# RPS28C, Small ribosomal subunit protein eS28x in Arabidopsis thaliana

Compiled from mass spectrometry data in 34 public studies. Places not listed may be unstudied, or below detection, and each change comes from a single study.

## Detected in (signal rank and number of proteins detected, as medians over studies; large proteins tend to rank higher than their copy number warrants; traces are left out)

  cultured cells	#140 of 4700 (2 studies, 66 to 210)
  seed	#470 of 4600 (2 studies, 360 to 580)
  shoot	#580 of 5200 (4 studies, 420 to 2700)
  seedling	#590 of 5000 (9 studies, middle half 580 to 1100)
  whole plant	#640 of 4800 (4 studies, 350 to 1000)
  root	#780 of 6600 (5 studies, 380 to 3900)
  rosette	#770 of 3800 (3 studies, 310 to 980)
  leaf	#870 of 3100 (4 studies, 400 to 1800)
  embryo	#850 of 1900 (1 study)
  cell suspension culture	#1900 of 4800 (1 study)

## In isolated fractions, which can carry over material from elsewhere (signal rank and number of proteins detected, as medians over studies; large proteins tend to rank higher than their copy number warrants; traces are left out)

  seed, polysomes	#78 of 5300 (1 study)
  seed, monosomes	#98 of 6300 (1 study)
  leaf, thylakoid membranes	#200 of 2000 (1 study)
  root, plasma membrane	#1400 of 4800 (1 study)

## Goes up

  48 h vs 26 h after imbibition, in seeds of Arabidopsis thaliana Col-0: 2.3-fold (n=3)
  72 h vs 48 h after imbibition, in seeds of Arabidopsis thaliana Col-0: 1.7-fold (n=3)
  48 h phosphate resupply vs continued phosphate starvation, in shoots of Arabidopsis thaliana seedlings: 2.4-fold (n=4)

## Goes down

  Cvi-0 vs Col-0, imbibed seeds, monosomal fraction, in seeds of Arabidopsis thaliana accession Cvi-0 vs seeds of Arabidopsis thaliana accession Col-0: 4-fold (n=3)
  Cvi-0 vs Col-0, imbibed seeds, polysomal fraction, in seeds of Arabidopsis thaliana accession Cvi-0 vs seeds of Arabidopsis thaliana accession Col-0: 3-fold (n=3)

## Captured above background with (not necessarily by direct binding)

  RPL18 pull-down vs Col-0 control, in immunoprecipitates from total extracts of Arabidopsis thaliana seedlings: quantified only in RPL18 IP (n=2)
  RPL18 pull-down vs Col-0 control, in immunoprecipitates from mitochondria-enriched fractions of Arabidopsis thaliana seedlings: quantified only in RPL18 IP (n=2)
  TurboID-ROP6 pull-down vs TurboID-YFP alone, both IAA-treated, in streptavidin pull-downs from 7-day-old Arabidopsis thaliana seedlings expressing TurboID-Venus-ROP6 vs streptavidin pull-downs from 7-day-old Arabidopsis thaliana seedlings expressing TurboID-YFP: 2.9-fold (n=3)